## FIS1 – Mitochondrial fission 1 protein, Equus caballus

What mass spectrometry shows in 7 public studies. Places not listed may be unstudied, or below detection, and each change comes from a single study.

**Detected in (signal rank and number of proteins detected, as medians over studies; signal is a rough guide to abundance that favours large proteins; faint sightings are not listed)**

  endometrium [rank 380 of 2000 (1 study)]
  superficial digital flexor tendon [rank 760 of 4600 (1 study)]
  deep digital flexor tendon [rank 890 of 3900 (1 study)]
  common digital extensor tendon [rank 900 of 3800 (1 study)]
  left ventricle [rank 900 of 3600 (2 studies, 860 to 940)]
  right ventricle [rank 1100 of 4600 (1 study)]
  right atrium [rank 980 of 3900 (2 studies, 940 to 1000)]
  left atrium [rank 960 of 3100 (3 studies, 870 to 1400)]
  articular cartilage [rank 1200 of 3000 (1 study)]
  myofibroblasts [rank 1700 of 3200 (1 study)]